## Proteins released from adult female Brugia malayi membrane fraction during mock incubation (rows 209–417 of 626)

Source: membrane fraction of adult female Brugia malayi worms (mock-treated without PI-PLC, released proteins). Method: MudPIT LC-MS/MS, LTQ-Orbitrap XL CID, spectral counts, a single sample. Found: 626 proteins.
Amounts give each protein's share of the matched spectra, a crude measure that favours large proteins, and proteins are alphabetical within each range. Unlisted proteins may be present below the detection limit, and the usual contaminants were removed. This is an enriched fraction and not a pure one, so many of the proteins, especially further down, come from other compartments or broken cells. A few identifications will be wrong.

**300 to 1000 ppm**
• Bm10965 – Coiled-coil domain-containing protein 22 homolog
• Bm12733 – Bm12733
• Bm12877 – Bm12877
• Bm14055 – Bm14055, isoform a
• Bm17727 – Uncharacterized protein
• Bm17729 – Uncharacterized protein
• Bm18072 – IgGFc-binding protein N-terminal domain-containing protein
• Bm18165 – FAS1 domain-containing protein
• Bm1_29045 – Eukaryotic translation initiation factor 3 subunit A
• Bm1_41245 – Small ribosomal subunit protein uS2
• tuf2 – Elongation factor Tu 2 from Wolbachia endosymbiont
• WBGene00220516
• WBGene00220748
• WBGene00221950 – Cadherin domain containing protein
• WBGene00221955 – conserved hypothetical protein,hypothetical protein
• WBGene00221961 – 60S ribosomal protein L4, putative
• WBGene00221964 – Ubiquitin interaction motif family protein
• WBGene00221973 – P38 map kinase family protein 2, isoform b, putative
• WBGene00222053
• WBGene00222079 – Barrier-to-autointegration factor 1, putative
• WBGene00222291
• WBGene00222374
• WBGene00222526
• WBGene00222562
• WBGene00222572 – linker histone H1 and H5 family protein
• WBGene00222584
• WBGene00222605
• WBGene00222624
• WBGene00222633
• WBGene00222707
• WBGene00222719 – conserved hypothetical protein
• WBGene00222856 – PAN domain containing protein
• WBGene00222892 – KH domain containing protein
• WBGene00222976 – SAP domain containing protein
• WBGene00223023 – La domain containing protein
• WBGene00223028 – Galactoside-binding lectin family protein
• WBGene00223055 – glutathione reductase, putative
• WBGene00223079
• WBGene00223255 – Proteasome subunit alpha type 1, putative
• WBGene00223273 – Nidogen-like family protein
• WBGene00223277
• WBGene00223302
• WBGene00223339 – Arsenite-resistance protein 2 containing protein
• WBGene00223358 – WGR domain containing protein
• WBGene00223394 – Aspartyl aminopeptidase, putative
• WBGene00223563 – CHCH domain containing protein
• WBGene00223600
• WBGene00223603 – Tumor protein D52 family protein
• WBGene00223711 – SART-1 family protein
• WBGene00223762 – Hypothetical subtilase-type proteinase F21H12.6 in chromosome II, putative
• WBGene00223773
• WBGene00223814 – MAS20 protein import receptor containing protein
• WBGene00223875
• WBGene00223932 – 60S ribosomal protein L26, putative
• WBGene00223943
• WBGene00223985 – FKBP-type peptidyl-prolyl cis-trans isomerase-59, BmFKBP59
• WBGene00224032
• WBGene00224079
• WBGene00224220
• WBGene00224246
• WBGene00224356 – RNA recognition motif domain containing protein
• WBGene00224465
• WBGene00224470 – Hypothetical FAD-dependent oxidoreductase YEL047C, putative
• WBGene00224479
• WBGene00224505 – myosin heavy chain, nonmuscle type 1, putative
• WBGene00224564 – trypsin inhibitor, putative
• WBGene00224566
• WBGene00224696
• WBGene00224741 – Delta-1-pyrroline-5-carboxylate dehydrogenase, mitochondrial precursor, putative
• WBGene00224818 – PAZ domain containing protein
• WBGene00224822 – Variant SH3 domain containing protein
• WBGene00224841 – conserved hypothetical protein
• WBGene00224889 – ubiquitin, putative
• WBGene00224920
• WBGene00224921
• WBGene00224970
• WBGene00224976 – calcium-binding protein CBP-1, putative
• WBGene00224994 – beta-tubulin, identical
• WBGene00225020 – haloacid dehalogenase-like hydrolase family protein
• WBGene00225168
• WBGene00225183 – Heat shock factor binding protein 1, putative
• WBGene00225223 – Synaptophysin \/ synaptoporin family protein
• WBGene00225298 – LEM domain containing protein
• WBGene00225303 – DNA topoisomerase I, putative
• WBGene00225375
• WBGene00225433
• WBGene00225482 – oxidoreductase, short chain dehydrogenase\/reductase family protein
• WBGene00225530
• WBGene00225553 – peroxisomal membrane anchor protein, putative
• WBGene00225577 – TPR Domain
• WBGene00225684 – La domain containing protein
• WBGene00225772
• WBGene00225872
• WBGene00225932 – Splicing factor 3B subunit 1, putative
• WBGene00226006 – myosin, putative
• WBGene00226029 – RNA polymerase II transcriptional coactivator, putative
• WBGene00226032
• WBGene00226075 – conserved hypothetical protein
• WBGene00226169 – laminin alpha chain, putative
• WBGene00226253
• WBGene00226322 – Hypothetical UPF0205 protein C40H1.5 in chromosome III precursor, putative
• WBGene00226384 – Cadherin cytoplasmic region family protein
• WBGene00226392 – GCC2 and GCC3 family protein
• WBGene00226424 – Laminin related. see also lmb- protein 1, putative
• WBGene00226431 – metallopeptidase family M24 containing protein
• WBGene00226459 – phosphoenolpyruvate carboxykinase
• WBGene00226479 – EH-domain containing protein 3, putative
• WBGene00226500
• WBGene00226573
• WBGene00226602 – 60S ribosomal protein L7a, putative
• WBGene00226656 – prohibitin, putative,mitochondrial prohibitin complex protein 1, putative
• WBGene00226659 – dimethylglycine dehydrogenase, mitochondrial precursor, putative
• WBGene00226947
• WBGene00227152
• WBGene00227166
• WBGene00227207 – conserved hypothetical protein,hypothetical protein
• WBGene00227251 – Filamin\/ABP280 repeat family protein
• WBGene00227282 – Phosphatidylethanolamine-binding protein
• WBGene00227295 – 60S ribosomal protein L10a, putative
• WBGene00227315 – Talin 1, putative
• WBGene00227318 – U6 snRNA-associated Sm-like protein LSm6, putative
• WBGene00227338 – ATP-dependent RNA helicase An3, putative
• WBGene00227370
• WBGene00227379
• WBGene00227412 – CPSF A subunit region family protein
• WBGene00227522 – polyadenylate-binding protein 1, putative
• WBGene00227638 – Hypothetical 19.4 kDa protein ZC395.10 in chromosome III, putative
• WBGene00227657
• WBGene00227780 – DNA translocase ftsK, putative
• WBGene00227825 – immunogenic protein 3, putative
• WBGene00227873 – CG17593-PA, putative
• WBGene00227909 – Galactoside-binding lectin family protein
• WBGene00227926
• WBGene00227966 – conserved hypothetical protein
• WBGene00228080 – collagen protein 99, putative
• WBGene00228127
• WBGene00228176 – enteropeptidase precursor, putative
• WBGene00228197
• WBGene00228355
• WBGene00228367 – protein C37C3.6a , putative
• WBGene00228439 – MSP domain protein with Glu-rich domain
• WBGene00228463
• WBGene00228622
• WBGene00228785 – actin 2, putative
• WBGene00228921 – ShTK domain containing protein
• WBGene00228957
• WBGene00228962 – Hsp20\/alpha crystallin family protein
• WBGene00229189
• WBGene00229230 – KH domain containing protein
• WBGene00229292
• WBGene00229312
• WBGene00229313
• WBGene00229393 – oxidoreductase, aldo\/keto reductase family protein
• WBGene00229424
• WBGene00229465 – conserved hypothetical protein
• WBGene00229479 – Single-strand binding protein family protein
• WBGene00229597
• WBGene00229606 – Ubiquitin family protein
• WBGene00229624
• WBGene00229763
• WBGene00229941 – Thioredoxin family protein
• WBGene00230582 – cuticle collagen 2(F), putative
• WBGene00230757 – collagen, putative
• WBGene00230858 – small heat shock protein, putative
• WBGene00230981 – RNA binding protein, putative
• WBGene00231504 – Clathrin light chain family protein
• WBGene00231888
• WBGene00232369 – Mitochondrial glycoprotein
• WBGene00233045 – NAD-dependent malic enzyme, mitochondrial precursor, putative
• WBGene00233059 – Papain family cysteine protease containing protein
• WBGene00233913 – SMC family, C-terminal domain containing protein
• WBGene00233919
• WBGene00233953 – coatomer alpha subunit , putative
• WBGene00233956
• WBGene00233968
• WBGene00233993
• WBGene00233994 – translation elongation factor aEF-2, putative
• WBGene00234001
• WBGene00234026 – Probable isocitrate dehydrogenase, putative
• WBGene00234042 – Histidine-rich glycoprotein precursor, putative
• WBGene00234058 – Probable clathrin heavy chain, putative
• WBGene00234111
• WBGene00234139 – threonyl-tRNA synthetase, cytoplasmic, putative
• WBGene00234142 – U2 small nuclear ribonucleoprotein A, putative
• WBGene00234181 – lysyl-tRNA synthetase, putative
• WBGene00234198 – nuclear transport factor 2 (NTF-2), putative
• WBGene00234241 – Transaldolase, putative
• WBGene00234273 – Cytochrome C1 family protein
• WBGene00234284 – F-actin capping protein beta subunit, putative
• WBGene00234330 – Cytochrome c type-1, putative
• WBGene00234928
• WBGene00235001 – Hypothetical 53.4 kDa protein D1054.13 in chromosome V, putative
• WBGene00236790 – Hsp20\/alpha crystallin family protein
• WBGene00255590
• WBGene00268386
• WBGene00268711
• WBGene00268837
• WBGene00269360
• WP_011256452.1 – hypothetical protein from Wolbachia endosymbiont
• WP_011256904.1 – cold shock domain-containing protein
• WP_050707688.1 – hypothetical protein from Wolbachia endosymbiont

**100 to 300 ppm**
• WBGene00223651 – Ubiquitin family protein
• WBGene00225139 – Cytochrome b5-like Heme\/Steroid binding domain containing protein
• WBGene00226417 – proliferating cell nuclear antigen (PCNA), putative
• WBGene00226988 – RAS-like GTP-binding protein RhoA, putative
• WBGene00230265
• WBGene00233923
• WBGene00233936
• WBGene00269191